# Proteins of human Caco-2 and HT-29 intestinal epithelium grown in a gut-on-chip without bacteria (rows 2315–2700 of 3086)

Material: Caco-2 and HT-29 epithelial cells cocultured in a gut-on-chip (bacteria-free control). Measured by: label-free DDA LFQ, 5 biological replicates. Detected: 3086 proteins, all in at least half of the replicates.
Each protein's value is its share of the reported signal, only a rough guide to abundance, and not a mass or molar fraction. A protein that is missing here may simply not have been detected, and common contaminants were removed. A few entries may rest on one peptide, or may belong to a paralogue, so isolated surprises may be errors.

rank	symbol	protein_id	abundance (ppm)	seen_in
2315	FABP5	Q01469	29	3/5
2316	RAB3D	O95716	29	5/5
2317	POLD2	P49005	29	5/5
2318	GBA1	P04062	29	4/5
2319	ARSL	P51690	29	5/5
2320	ENSA	O43768	29	4/5
2321	SLK	Q9H2G2	29	3/5
2322	TEX10	Q9NXF1	29	5/5
2323	GPX2	P18283	29	3/5
2324	PREB	Q9HCU5	29	5/5
2325	QSOX2	Q6ZRP7	29	5/5
2326	HS1BP3	Q53T59	29	3/5
2327	GTPBP1	O00178	29	5/5
2328	ATP13A1	Q9HD20	29	5/5
2329	PRRC2C	Q9Y520	29	5/5
2330	PLRG1	O43660	29	5/5
2331	DIMT1	Q9UNQ2	29	5/5
2332	WDR74	Q6RFH5	29	5/5
2333	MRPL55	Q7Z7F7	29	4/5
2334	LZIC	Q8WZA0	29	5/5
2335	PPM1B	O75688	29	4/5
2336	PCCA	P05165	29	5/5
2337	PLPBP	O94903	29	5/5
2338	NIT1	Q86X76	29	4/5
2339	UGT8	Q16880	29	5/5
2340	UBQLN1	Q9UMX0	29	3/5
2341	NDUFS8	O00217	29	5/5
2342	IWS1	Q96ST2	29	5/5
2343	FKBP9	O95302	29	5/5
2344	PPID	Q08752	29	5/5
2345	SCRN1	Q12765	29	5/5
2346	THOC3	Q96J01	29	5/5
2347	SULT2B1	O00204	29	3/5
2348	PPIH	O43447	29	5/5
2349	NUP188	Q5SRE5	29	5/5
2350	ARHGAP12	Q8IWW6	29	4/5
2351	DNAJC10	Q8IXB1	29	5/5
2352	DHX38	Q92620	29	5/5
2353	FMR1	Q06787	29	5/5
2354	UBE2M	P61081	28	5/5
2355	PDE12	Q6L8Q7	28	5/5
2356	LRATD2	Q96KN1	28	4/5
2357	STRN4	Q9NRL3	28	5/5
2358	AGTRAP	Q6RW13	28	5/5
2359	FIBP	O43427	28	4/5
2360	SARG	Q9BW04	28	5/5
2361	UBE2G1	P62253	28	5/5
2362	FERMT1	Q9BQL6	28	4/5
2363	NXF1	Q9UBU9	28	5/5
2364	RBM47	A0AV96	28	5/5
2365	RNF20	Q5VTR2	28	5/5
2366	HMGA1	P17096	28	5/5
2367	WASHC5	Q12768	28	4/5
2368	ARHGEF2	Q92974	28	4/5
2369	MRI1	Q9BV20	28	5/5
2370	NOL10	Q9BSC4	28	5/5
2371	SPINT1	O43278	28	5/5
2372	HAGH	Q16775	28	5/5
2373	PPIL1	Q9Y3C6	28	5/5
2374	NELFA	Q9H3P2	28	5/5
2375	XRCC1	P18887	28	5/5
2376	AAR2	Q9Y312	28	3/5
2377	CHD1L	Q86WJ1	28	5/5
2378	TMEM11	P17152	28	4/5
2379	FUCA2	Q9BTY2	27	4/5
2380	AGT	P01019	27	4/5
2381	NOP16	Q9Y3C1	27	4/5
2382	YLPM1	P49750	27	5/5
2383	CXADR	P78310	27	4/5
2384	PIN4	Q9Y237	27	5/5
2385	TMX1	Q9H3N1	27	5/5
2386	ZC3H11A	O75152	27	5/5
2387	S100P	P25815	27	5/5
2388	AP2S1	P53680	27	5/5
2389	FAM120A	Q9NZB2	27	4/5
2390	MRPL16	Q9NX20	27	3/5
2391	MICU1	Q9BPX6	27	4/5
2392	RCL1	Q9Y2P8	27	5/5
2393	OGDHL	Q9ULD0	27	4/5
2394	NELFE	P18615	27	5/5
2395	NUP50	Q9UKX7	27	5/5
2396	ITGA2	P17301	27	4/5
2397	MARCKSL1	P49006	27	3/5
2398	GMFB	P60983	27	5/5
2399	HPGD	P15428	27	5/5
2400	MAP7	Q14244	27	5/5
2401	MRPL40	Q9NQ50	27	5/5
2402	CASP3	P42574	27	5/5
2403	ALAD	P13716	27	3/5
2404	POP1	Q99575	27	5/5
2405	FADD	Q13158	27	3/5
2406	EPS15L1	Q9UBC2	27	5/5
2407	MRPL58	Q14197	27	4/5
2408	HEXIM1	O94992	26	5/5
2409	AARS2	Q5JTZ9	26	5/5
2410	FAHD1	Q6P587	26	4/5
2411	STRN3	Q13033	26	5/5
2412	UAP1L1	Q3KQV9	26	4/5
2413	RRP1B	Q14684	26	5/5
2414	HIGD1A	Q9Y241	26	5/5
2415	STIM1	Q13586	26	5/5
2416	TP53I3	Q53FA7	26	5/5
2417	TMEM263	Q8WUH6	26	5/5
2418	COQ9	O75208	26	5/5
2419	MICU2	Q8IYU8	26	4/5
2420	TBK1	Q9UHD2	26	5/5
2421	PNO1	Q9NRX1	26	5/5
2422	RELA	Q04206	26	4/5
2423	RAB6D	Q53S08	26	4/5
2424	NT5C3A	Q9H0P0	26	3/5
2425	C2CD5	Q86YS7	26	4/5
2426	NUDT16	Q96DE0	26	4/5
2427	NOL7	Q9UMY1	26	5/5
2428	NDUFA5	Q16718	26	5/5
2429	STX3	Q13277	26	5/5
2430	SPATS2L	Q9NUQ6	26	5/5
2431	PRKACA	P17612	26	4/5
2432	THOC5	Q13769	26	4/5
2433	NDUFAF7	Q7L592	26	5/5
2434	NDUFB8	O95169	26	5/5
2435	KPNA6	O60684	26	3/5
2436	OGT	O15294	26	4/5
2437	MRPL14	Q6P1L8	26	5/5
2438	IMPA1	P29218	26	5/5
2439	MBNL1	Q9NR56	26	5/5
2440	ERGIC2	Q96RQ1	26	4/5
2441	LSM5	Q9Y4Y9	26	3/5
2442	RTF1	Q92541	26	5/5
2443	TPM1	P09493	26	3/5
2444	ILK	Q13418	26	5/5
2445	RTCA	O00442	26	5/5
2446	PRRC2A	P48634	26	5/5
2447	SCAMP3	O14828	26	4/5
2448	MGAT1	P26572	26	5/5
2449	EPHX2	P34913	26	3/5
2450	GSK3B	P49841	26	4/5
2451	MAP2K2	P36507	26	5/5
2452	ASMTL	O95671	26	5/5
2453	EIF2B2	P49770	25	5/5
2454	SNX4	O95219	25	4/5
2455	MRPL17	Q9NRX2	25	5/5
2456	ORC3	Q9UBD5	25	5/5
2457	SLC37A4	O43826	25	4/5
2458	NT5C	Q8TCD5	25	4/5
2459	USP15	Q9Y4E8	25	5/5
2460	NEK9	Q8TD19	25	5/5
2461	DPP7	Q9UHL4	25	5/5
2462	SNX8	Q9Y5X2	25	5/5
2463	TMEM258	P61165	25	4/5
2464	MTOR	P42345	25	5/5
2465	NCK2	O43639	25	4/5
2466	C11orf54	Q9H0W9	25	5/5
2467	RFC1	P35251	25	5/5
2468	STAMBP	O95630	25	4/5
2469	DIAPH2	O60879	25	5/5
2470	NLE1	Q9NVX2	25	4/5
2471	NOP9	Q86U38	25	4/5
2472	EGFR	P00533	25	4/5
2473	IBA57	Q5T440	25	5/5
2474	GNA13	Q14344	25	4/5
2475	BUD23	O43709	25	5/5
2476	EMC2	Q15006	25	5/5
2477	KAT7	O95251	25	5/5
2478	PQBP1	O60828	25	5/5
2479	UTP6	Q9NYH9	25	5/5
2480	NT5DC2	Q9H857	25	4/5
2481	STRN	O43815	25	4/5
2482	YIF1A	O95070	24	5/5
2483	PPFIA1	Q13136	24	5/5
2484	COMMD3	Q9UBI1	24	3/5
2485	PITHD1	Q9GZP4	24	4/5
2486	PBLD	P30039	24	4/5
2487	UXS1	Q8NBZ7	24	4/5
2488	HNF1A	P20823	24	5/5
2489	ALG2	Q9H553	24	4/5
2490	THNSL1	Q8IYQ7	24	5/5
2491	ASCC3	Q8N3C0	24	5/5
2492	PACSIN3	Q9UKS6	24	3/5
2493	SAP18	O00422	24	5/5
2494	MTARC1	Q5VT66	24	3/5
2495	EML2	O95834	24	5/5
2496	DCTN4	Q9UJW0	24	5/5
2497	SMARCA1	P28370	24	5/5
2498	MEST	Q5EB52	24	5/5
2499	PPP1R2	P41236	24	5/5
2500	SCAF8	Q9UPN6	24	5/5
2501	UHRF1	Q96T88	24	5/5
2502	BDH1	Q02338	24	5/5
2503	FAM91A1	Q658Y4	24	4/5
2504	AUP1	Q9Y679	24	4/5
2505	GGCX	P38435	24	4/5
2506	UBE3C	Q15386	24	4/5
2507	STX6	O43752	24	5/5
2508	GINS3	Q9BRX5	24	4/5
2509	MBD3	O95983	23	5/5
2510	LYRM4	Q9HD34	23	5/5
2511	THUMPD1	Q9NXG2	23	4/5
2512	GAK	O14976	23	5/5
2513	EXOSC3	Q9NQT5	23	5/5
2514	CPPED1	Q9BRF8	23	5/5
2515	RPL29	P47914	23	5/5
2516	IPO8	O15397	23	4/5
2517	SMNDC1	O75940	23	3/5
2518	NUDT19	A8MXV4	23	5/5
2519	BCL2L13	Q9BXK5	23	4/5
2520	KRR1	Q13601	23	5/5
2521	FARP1	Q9Y4F1	23	5/5
2522	CUTC	Q9NTM9	23	4/5
2523	ATRIP	Q8WXE1	23	3/5
2524	SSU72	Q9NP77	23	4/5
2525	COMMD10	Q9Y6G5	23	5/5
2526	EXOC7	Q9UPT5	23	4/5
2527	DNTTIP2	Q5QJE6	23	4/5
2528	PPIL4	Q8WUA2	23	5/5
2529	SUN1	O94901	23	5/5
2530	ALKBH5	Q6P6C2	23	4/5
2531	UTP20	O75691	22	4/5
2532	GNPAT	O15228	22	4/5
2533	CNOT9	Q92600	22	5/5
2534	FTO	Q9C0B1	22	5/5
2535	STK4	Q13043	22	5/5
2536	RAB25	P57735	22	5/5
2537	SNX9	Q9Y5X1	22	5/5
2538	COX6C	P09669	22	4/5
2539	ACOT9	Q9Y305	22	5/5
2540	GTF3C1	Q12789	22	4/5
2541	CTSZ	Q9UBR2	22	3/5
2542	CAMSAP3	Q9P1Y5	22	5/5
2543	ACBD5	Q5T8D3	22	5/5
2544	ISYNA1	Q9NPH2	22	4/5
2545	NDUFA12	Q9UI09	22	5/5
2546	NUP153	P49790	22	5/5
2547	PSME4	Q14997	22	5/5
2548	KIF22	Q14807	22	4/5
2549	MCMBP	Q9BTE3	22	5/5
2550	COX15	Q7KZN9	22	5/5
2551	RNASEH2A	O75792	22	5/5
2552	EIF2B1	Q14232	22	5/5
2553	ELF1	P32519	22	4/5
2554	ACAD11	Q709F0	22	3/5
2555	KDM2A	Q9Y2K7	22	5/5
2556	SLC16A1	P53985	22	4/5
2557	NDUFB4	O95168	22	5/5
2558	SLC44A1	Q8WWI5	22	5/5
2559	HNMT	P50135	22	3/5
2560	SNX27	Q96L92	22	5/5
2561	KIF4A	O95239	22	5/5
2562	DRAP1	Q14919	22	5/5
2563	CCDC22	O60826	22	4/5
2564	SLC67A1	Q96BI1	22	5/5
2565	DPF2	Q92785	22	5/5
2566	NEDD8	Q15843	22	5/5
2567	QNG1	Q5T6V5	22	5/5
2568	DDX20	Q9UHI6	21	3/5
2569	SEC24B	O95487	21	5/5
2570	PLOD2	O00469	21	3/5
2571	GALT	P07902	21	4/5
2572	INTS3	Q68E01	21	4/5
2573	TAX1BP3	O14907	21	3/5
2574	YES1	P07947	21	5/5
2575	MMUT	P22033	21	5/5
2576	CASP7	P55210	21	5/5
2577	CDHR5	Q9HBB8	21	4/5
2578	MYCBP	Q99417	21	3/5
2579	UBE2T	Q9NPD8	21	5/5
2580	MTHFD1L	Q6UB35	21	5/5
2581	RBM15	Q96T37	21	5/5
2582	COIL	P38432	21	5/5
2583	FCGBP	Q9Y6R7	21	3/5
2584	S100A14	Q9HCY8	21	3/5
2585	BCKDHB	P21953	21	4/5
2586	UBLCP1	Q8WVY7	21	4/5
2587	EXOSC6	Q5RKV6	21	5/5
2588	ATAD1	Q8NBU5	21	5/5
2589	TTC38	Q5R3I4	21	5/5
2590	ARL2	P36404	21	5/5
2591	LNPEP	Q9UIQ6	21	5/5
2592	EIF2B3	Q9NR50	21	5/5
2593	PUM1	Q14671	21	5/5
2594	PLD3	Q8IV08	21	4/5
2595	DLGAP4	Q9Y2H0	21	5/5
2596	MUC13	Q9H3R2	21	3/5
2597	MIA3	Q5JRA6	21	4/5
2598	NT5C2	P49902	21	5/5
2599	ARMCX3	Q9UH62	21	5/5
2600	RRAS	P10301	21	5/5
2601	MRPS17	Q9Y2R5	21	4/5
2602	LPCAT2	Q7L5N7	21	5/5
2603	DPYSL3	Q14195	21	3/5
2604	SREK1	Q8WXA9	21	4/5
2605	RTN3	O95197	21	4/5
2606	SLC7A5	Q01650	21	4/5
2607	DNAJC5	Q9H3Z4	21	4/5
2608	COPS7A	Q9UBW8	20	4/5
2609	FAM151A	Q8WW52	20	3/5
2610	CHMP1A	Q9HD42	20	5/5
2611	LLGL2	Q6P1M3	20	5/5
2612	APPL2	Q8NEU8	20	5/5
2613	GOLGA2	Q08379	20	4/5
2614	GRN	P28799	20	5/5
2615	NDUFB11	Q9NX14	20	4/5
2616	RACGAP1	Q9H0H5	20	5/5
2617	DNAJB6	O75190	20	3/5
2618	WTAP	Q15007	20	5/5
2619	LSM12	Q3MHD2	20	3/5
2620	AGFG1	P52594	20	5/5
2621	PEX14	O75381	20	4/5
2622	IMPDH1	P20839	20	3/5
2623	SNAPIN	O95295	20	5/5
2624	APPL1	Q9UKG1	20	4/5
2625	MRPL2	Q5T653	20	3/5
2626	TP53RK	Q96S44	20	5/5
2627	SDF2	Q99470	20	5/5
2628	CCNB1	P14635	20	5/5
2629	DHTKD1	Q96HY7	20	3/5
2630	SDF2L1	Q9HCN8	20	3/5
2631	PFKFB2	O60825	20	5/5
2632	VAC14	Q08AM6	20	5/5
2633	TTC1	Q99614	20	5/5
2634	EXOSC4	Q9NPD3	20	5/5
2635	RIMOC1	A6NDU8	20	4/5
2636	EDF1	O60869	20	5/5
2637	ASH2L	Q9UBL3	20	5/5
2638	ELOB	Q15370	20	5/5
2639	FAR1	Q8WVX9	20	4/5
2640	PROM1	O43490	20	5/5
2641	SLC30A1	Q9Y6M5	20	3/5
2642	UBAP2	Q5T6F2	20	4/5
2643	MAD2L1	Q13257	20	4/5
2644	NOB1	Q9ULX3	20	5/5
2645	INPPL1	O15357	19	5/5
2646	RNASEH2B	Q5TBB1	19	5/5
2647	FASTKD2	Q9NYY8	19	4/5
2648	SWAP70	Q9UH65	19	3/5
2649	TRMT61A	Q96FX7	19	4/5
2650	UQCC1	Q9NVA1	19	5/5
2651	DECR2	Q9NUI1	19	4/5
2652	NDUFB5	O43674	19	5/5
2653	FDXR	P22570	19	5/5
2654	VPS26B	Q4G0F5	19	5/5
2655	LAMTOR5	O43504	19	3/5
2656	RBM27	Q9P2N5	19	5/5
2657	CIAO2B	Q9Y3D0	19	4/5
2658	SYNJ2BP	P57105	19	5/5
2659	PPIC	P45877	19	4/5
2660	TJP3	O95049	19	5/5
2661	RASA1	P20936	19	4/5
2662	PPP4C	P60510	19	3/5
2663	SLC25A15	Q9Y619	19	3/5
2664	COA3	Q9Y2R0	19	4/5
2665	TCAF1	Q9Y4C2	19	4/5
2666	MFN2	O95140	19	4/5
2667	MRPS25	P82663	19	4/5
2668	POLRMT	O00411	19	4/5
2669	EXOSC8	Q96B26	19	4/5
2670	GINS4	Q9BRT9	19	4/5
2671	FOXK1	P85037	19	5/5
2672	LSM1	O15116	19	3/5
2673	ATOX1	O00244	19	5/5
2674	WDR18	Q9BV38	19	4/5
2675	PROCR	Q9UNN8	19	3/5
2676	EED	O75530	19	5/5
2677	RAB35	Q15286	18	3/5
2678	GATAD2A	Q86YP4	18	5/5
2679	PBXIP1	Q96AQ6	18	3/5
2680	ILKAP	Q9H0C8	18	5/5
2681	IGBP1	P78318	18	5/5
2682	AKT2	P31751	18	5/5
2683	CDC40	O60508	18	5/5
2684	GOLIM4	O00461	18	5/5
2685	NT5E	P21589	18	3/5
2686	CTSH	P09668	18	5/5
2687	GATAD2B	Q8WXI9	18	5/5
2688	REEP5	Q00765	18	5/5
2689	NTMT1	Q9BV86	18	4/5
2690	TRMT1L	Q7Z2T5	18	5/5
2691	LYPLAL1	Q5VWZ2	18	5/5
2692	FOXP1	Q9H334	18	4/5
2693	PLAA	Q9Y263	18	3/5
2694	STUB1	Q9UNE7	18	3/5
2695	SORBS3	O60504	18	3/5
2696	TMEM63A	O94886	18	3/5
2697	DPY30	Q9C005	18	3/5
2698	AADAC	P22760	18	4/5
2699	MACC1	Q6ZN28	18	4/5
2700	POLR1G	O15446	18	3/5